Homo sapiens POLB (DNA polymerase beta) (entries 1 to 208 of 417)

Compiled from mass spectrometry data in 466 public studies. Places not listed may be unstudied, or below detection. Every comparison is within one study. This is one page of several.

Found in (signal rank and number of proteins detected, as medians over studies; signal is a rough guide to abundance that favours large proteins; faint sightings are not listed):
AGS cells: no. 690 of 5300 (3 studies, 590 to 4600)
EBC-1 cells: no. 1000 of 7100 (1 study)
HPAC cells: no. 820 of 4100 (2 studies, 620 to 1000)
CA1 region of hippocampus: no. 970 of 5300 (1 study)
JJN-3 cells: no. 1300 of 8400 (1 study)
hippocampus: no. 1000 of 5300 (1 study)
head and neck squamous cell carcinoma tumor: no. 1400 of 9200 (1 study)
mammary xenograft tumor (Homo sapiens with Mus musculus): no. 1300 of 8100 (1 study)
iPSC-derived neural cells: no. 1400 of 8300 (1 study)
lentoid bodies: no. 1400 of 8700 (1 study)
iPSC-derived midbrain progenitor cells: no. 1300 of 6700 (1 study)
perirhinal cortex: no. 1200 of 4900 (1 study)
RC-K8 cells: no. 1500 of 7800 (1 study)
telencephalic organoids: no. 1300 of 5900 (1 study)
stem cell-derived islets: no. 1200 of 4700 (1 study)
SK-MEL-28 cells: no. 1900 of 11000 (1 study)
LP-1 cells: no. 1600 of 8100 (1 study)
K029A cells: no. 1500 of 6600 (1 study)
Ishikawa cells: no. 1600 of 6800 (1 study)
prostate tumor orthograft (Homo sapiens with Mus musculus): no. 1100 of 3000 (1 study)
iPSC-derived neuronal cells: no. 1800 of 7600 (1 study)
neurons: no. 1600 of 5800 (1 study)
CD34+ hematopoietic stem/progenitor cells: no. 1700 of 7000 (1 study)
medulloblastoma tumor: no. 1900 of 8300 (1 study)
double-positive cells: no. 1700 of 5800 (1 study)
testis: no. 1700 of 5700 (1 study)
skin tumor: no. 1900 of 6500 (1 study)
BT-474 cells: no. 1800 of 5600 (3 studies, 1700 to 5300)
2-cell embryo: no. 1800 of 6100 (1 study)
colon cancer cells: no. 1900 of 6100 (1 study)
keratinocytes: no. 1600 of 4400 (2 studies, 620 to 2600)
medulloblastoma: no. 2200 of 7700 (2 studies, 1900 to 2500)
KM12 cells: no. 1900 of 5500 (2 studies, 960 to 2800)
SEM cells: no. 2400 of 8100 (1 study)
Caco-2 cells: no. 1900 of 5500 (2 studies, 1400 to 2400)
92-1 cells: no. 1400 of 2900 (1 study)
hESC-derived organoids: no. 2300 of 7200 (1 study)
NCI-H1568 cells: no. 2300 of 7200 (1 study)
renal proximal tubular epithelial cells (Homo sapiens with BK polyomavirus): no. 2100 of 6400 (1 study)
mammary epithelial and breast cancer cell lines: no. 1800 of 4300 (1 study)
renal proximal tubular epithelial cells: no. 2100 of 6400 (1 study)
NALM-6 cells: no. 2500 of 8100 (1 study)
mobilized peripheral blood CD34+ cells: no. 2500 of 8300 (1 study)
CD4+ CAR-T cells: no. 2000 of 5100 (1 study)
THP-1 macrophages (Homo sapiens with Vaccinia virus): no. 2300 of 7200 (1 study)
Hep3B2.1-7 cells: no. 2300 of 6600 (1 study)
COR-L24 cells: no. 2600 of 8500 (1 study)
AML cells: no. 2200 of 6000 (3 studies, 1600 to 2600)
WM239A cells: no. 2400 of 7100 (1 study)
OVCAR-8 cells: no. 2300 of 6300 (2 studies)
tumor pericytes: no. 2100 of 5600 (1 study)
iPSC-derived dopaminergic neurons: no. 2700 of 8800 (1 study)
VL-17A cells: no. 2300 of 6100 (1 study)
KG-1 cells: no. 2200 of 6000 (1 study)
bronchial epithelial cells: no. 1800 of 3700 (1 study)
cerebellum: no. 1700 of 3300 (1 study)
SeAx cells: no. 1800 of 3500 (1 study)
induced neurons: no. 2700 of 7600 (3 studies, 2200 to 3400)
hTERT RPE-1 cells: no. 2700 of 7800 (2 studies, 2100 to 3300)
leukemic stem/progenitor cells: no. 2700 of 7800 (1 study)
blood neutrophils: no. 1900 of 3900 (2 studies, 1100 to 2800)
pluripotent stem cell-derived neurons: no. 2000 of 4100 (1 study)
neural progenitor cells: no. 2700 of 7300 (3 studies, 2600 to 3600)
Huh7 cells (Homo sapiens with MERS coronavirus): no. 2600 of 6900 (1 study)
MD55A3 cells: no. 2800 of 7700 (1 study)
cortical plate: no. 1600 of 2600 (1 study)
T47D cells: no. 2400 of 5600 (5 studies, 1600 to 3300)
choroid plexus organoids: no. 2500 of 6300 (1 study)
DAOY cells: no. 2700 of 7000 (1 study)
breast tumor: no. 2200 of 4600 (5 studies, 1700 to 2800)
NCI-H929 cells: no. 3000 of 8500 (1 study)
SNU-C5 cells (Homo sapiens with Escherichia coli): no. 3100 of 9100 (1 study)
BT-549 cells: no. 2700 of 7000 (3 studies, 2300 to 3000)
SK-MEL-147 cells: no. 2900 of 8000 (1 study)
T-ALL cells: no. 2800 of 7500 (1 study)
OPM-2 cells: no. 3000 of 8100 (1 study)
SNU-C5 cells: no. 2900 of 8000 (1 study)
memory T cells: no. 2500 of 5500 (1 study)
entorhinal cortex: no. 2400 of 4800 (1 study)
D283 Med cells: no. 3400 of 9600 (1 study)
HFFF2 cells (Homo sapiens with Human betaherpesvirus 5): no. 2800 of 6800 (1 study)
Merkel cell carcinoma xenograft tumor (Homo sapiens with Mus musculus): no. 3600 of 11000 (1 study)
iPSC-derived cardioids: no. 2400 of 4600 (1 study)
LS180 cells: no. 3600 of 11000 (1 study)
VCaP cells: no. 2800 of 6300 (2 studies, 2700 to 2900)
A431 cells: no. 3100 of 7900 (1 study)
NCI-H660 cells: no. 3400 of 9500 (1 study)
Jurkat cells: no. 2900 of 6700 (12 studies, middle half 2500 to 3500)
RPE1 cells: no. 2500 of 5100 (2 studies, 2000 to 3100)
AMO-1 cells: no. 2600 of 5300 (1 study)
mesenchymal stem cells: no. 3100 of 7500 (1 study)
cerebral organoids: no. 2800 of 6100 (7 studies, 1300 to 4100)
iPSC-derived cardiac cells: no. 3000 of 6800 (1 study)
SUM159PT cells: no. 2900 of 6400 (2 studies, 2800 to 3000)
germinal vesicle oocytes: no. 2800 of 6000 (1 study)
skin-derived mast cells: no. 2300 of 4100 (1 study)
22Rv1 cells: no. 2700 of 5600 (6 studies, 1100 to 3800)
iPSC-derived midbrain dopaminergic neurons: no. 3000 of 6800 (2 studies, 2600 to 3500)
MOLT-4 cells: no. 2800 of 5600 (2 studies)
MEL202 R625G-DEG cells: no. 3300 of 7900 (1 study)
teratoma: no. 2200 of 3400 (1 study)
prostate cancer cells: no. 3600 of 9600 (1 study)
U251 cells: no. 2700 of 5400 (1 study)
bone marrow plasma cells: no. 2600 of 4900 (2 studies, 2600 to 2700)
fibroblasts (Homo sapiens with Human betaherpesvirus 5): no. 3100 of 6900 (1 study)
LPS141 cells: no. 3000 of 6600 (1 study)
K562 cells: no. 3100 of 6900 (16 studies, middle half 2700 to 3700)
lung: no. 3700 of 9800 (2 studies, 2400 to 5000)
Kasumi-1 cells: no. 2700 of 5200 (2 studies, 2300 to 3100)
H460 cells: no. 3000 of 6500 (1 study)
MNT-1 cells: no. 2900 of 5800 (2 studies, 1800 to 3900)
pancreas: no. 3000 of 6200 (1 study)
HaCaT cells (Homo sapiens with Human alphaherpesvirus 1): no. 2900 of 5800 (1 study)
T cells: no. 2600 of 4600 (2 studies, 2100 to 3100)
Calu-3 cells (Homo sapiens with Severe acute respiratory syndrome coronavirus 2): no. 3300 of 7400 (3 studies, 2200 to 5000)
breast: no. 2900 of 5900 (1 study)
iPSC-derived podocytes: no. 2200 of 3400 (1 study)
embryonic stem cells: no. 3300 of 7200 (5 studies, 2200 to 3800)
dermal microvascular endothelial cells: no. 3200 of 6700 (2 studies, 2800 to 3500)
iPSC-derived cortical neurons: no. 2900 of 5500 (2 studies, 2700 to 3000)
mesangial cells: no. 3200 of 6800 (1 study)
KYSE-270 cells: no. 3500 of 8300 (1 study)
RS4;11 cells: no. 3000 of 5800 (1 study)
iPSC-derived cardiomyocytes: no. 3100 of 6400 (4 studies, 2200 to 4500)
trophectoderm-like cells: no. 3600 of 8600 (1 study)
LX-2 cells: no. 3400 of 7300 (2 studies, 2600 to 4100)
GP2d cells: no. 3100 of 6200 (1 study)
HEK293 cells: no. 3300 of 7200 (25 studies, middle half 2700 to 4200)
HFFF-TERT fibroblasts: no. 3300 of 6900 (2 studies, 2800 to 3700)
KCNR cells: no. 3700 of 8700 (1 study)
OCI-Ly1 cells: no. 3600 of 7900 (1 study)
urothelial tumor cells: no. 2400 of 3700 (1 study)
induced regulatory T cells: no. 2400 of 3500 (1 study)
induced hepatocytes: no. 3100 of 5900 (1 study)
MDA-MB-231-LM2 cells: no. 3000 of 5600 (1 study)
SU.86.86 cells: no. 3600 of 7900 (1 study)
KM12SM cells: no. 3300 of 6700 (1 study)
induced pluripotent stem cells: no. 3600 of 7700 (14 studies, middle half 3000 to 4000)
colon: no. 3100 of 5600 (2 studies, 1400 to 4700)
melanoma: no. 3500 of 7400 (2 studies, 2600 to 4400)
organotypic epidermis: no. 3400 of 6700 (1 study)
low-grade serous ovarian carcinoma cell lines: no. 3000 of 5500 (1 study)
ME-1 cells: no. 3100 of 5800 (1 study)
TEX cells: no. 3400 of 6800 (1 study)
SK-N-BE(2) cells (Homo sapiens with Human alphaherpesvirus 3): no. 3100 of 5600 (1 study)
SK-MEL-239 cells: no. 2800 of 4700 (1 study)
HFFF-TERT fibroblasts (Homo sapiens with Vaccinia virus): no. 3400 of 6900 (2 studies, 2900 to 3900)
urothelial tumoroids: no. 2600 of 3800 (1 study)
pancreatic islets: no. 2800 of 4700 (1 study)
fibroblasts (Homo sapiens with human cytomegalovirus): no. 3400 of 6600 (1 study)
iPSC-derived myoblasts: no. 3100 of 5700 (1 study)
neural stem cells: no. 3800 of 8400 (2 studies, 3600 to 4000)
prostate cancer organoids: no. 3500 of 7100 (1 study)
iPSC-derived microglia: no. 3400 of 6700 (2 studies, 3000 to 3800)
HCC1937 cells: no. 2700 of 4100 (1 study)
kidney organoids: no. 2700 of 4200 (1 study)
cultured breast cell line: no. 3500 of 6900 (1 study)
MM.1S cells: no. 3500 of 6900 (4 studies, 3000 to 3800)
NCI-H2030 cells: no. 3700 of 7900 (1 study)
synovial membrane: no. 3500 of 7000 (1 study)
TIG-3 cells: no. 3500 of 6700 (1 study)
SW480 cells: no. 3800 of 7900 (5 studies, 3100 to 4700)
Capan-2 cells: no. 3000 of 4900 (1 study)
glioma stem cells: no. 3900 of 8500 (2 studies, 3000 to 4900)
cortical organoids: no. 3000 of 4900 (3 studies, 2700 to 3000)
Flp-In T-REx 293 cells: no. 3900 of 8300 (1 study)
T24 cells: no. 3300 of 6100 (2 studies, 1200 to 5400)
HEK293T cells: no. 3600 of 7300 (17 studies, middle half 3000 to 4000)
HFFF2 cells: no. 3500 of 6700 (1 study)
Huh7 cells: no. 3700 of 7600 (7 studies, 2700 to 5300)
colorectal cancer organoids: no. 3400 of 6300 (2 studies, 2700 to 4100)
astrocytes (Homo sapiens with Human immunodeficiency virus 1 with Severe acute respiratory syndrome coronavirus 2): no. 3200 of 5600 (1 study)
iPSC-derived neurons: no. 3500 of 6800 (6 studies, 2300 to 4600)
ovarian clear cell carcinoma cells: no. 3400 of 6100 (1 study)
H441 cells: no. 3800 of 7700 (2 studies, 3600 to 4000)
Flp-In 293 cells: no. 3800 of 7700 (1 study)
MDA-MB-231 cells: no. 3400 of 6200 (12 studies, middle half 3000 to 4300)
HCT116 cells: no. 3500 of 6700 (15 studies, middle half 3200 to 4000)
iPSC-derived retinal pigment epithelium: no. 3800 of 7600 (1 study)
MV4-11 cells: no. 4000 of 8400 (2 studies, 3000 to 4900)
lung adenocarcinoma cells: no. 3700 of 7100 (2 studies, 2500 to 4800)
OKF6/TERT1 cells: no. 2800 of 4100 (1 study)
AML blasts: no. 3300 of 5800 (2 studies, 2900 to 3700)
H9 embryonic stem cells: no. 2900 of 4600 (1 study)
cultured cancer cells: no. 4000 of 8300 (1 study)
SH-SY5Y cells: no. 3800 of 7500 (11 studies, middle half 3200 to 4100)
MRC-5 cells: no. 3400 of 5900 (1 study)
LS174T cells: no. 3400 of 6000 (1 study)
BE(2)-C cells: no. 3800 of 7400 (1 study)
brain organoids (Homo sapiens with Oropouche virus): no. 3200 of 5200 (1 study)
embryoid bodies: no. 3800 of 7200 (1 study)
MCF7 and T47D cells: no. 3800 of 7400 (1 study)
soleus muscle: no. 3400 of 5800 (1 study)
peripheral blood mononuclear cells: no. 3500 of 6300 (3 studies, 3300 to 4300)
A375 cells: no. 3800 of 7400 (4 studies, 3500 to 4200)
MRC-5 cells (Homo sapiens with Simian adenovirus Y25 with Severe acute respiratory syndrome coronavirus 2): no. 3400 of 5900 (1 study)
peripheral blood leukemia cells: no. 3300 of 5600 (3 studies, 3300 to 3600)
HEL cells: no. 3300 of 5500 (1 study)
gastric cancer cell lines: no. 3900 of 7500 (1 study)
SK-BR-3 cells: no. 3300 of 5600 (1 study)
HaCaT cells: no. 4100 of 8400 (3 studies, 3000 to 5100)
1321N1 cells: no. 4700 of 11000 (1 study)
astrocytes (Homo sapiens with Severe acute respiratory syndrome coronavirus 2): no. 3400 of 5600 (1 study)
naive T cells: no. 3300 of 5400 (1 study)
OCI-AML3 cells: no. 3000 of 4500 (2 studies, 1900 to 4200)
HEK293 Flp-In cells: no. 4200 of 8400 (1 study)
OV81.2 cells: no. 3900 of 7200 (1 study)
neutrophils: no. 3200 of 5000 (1 study)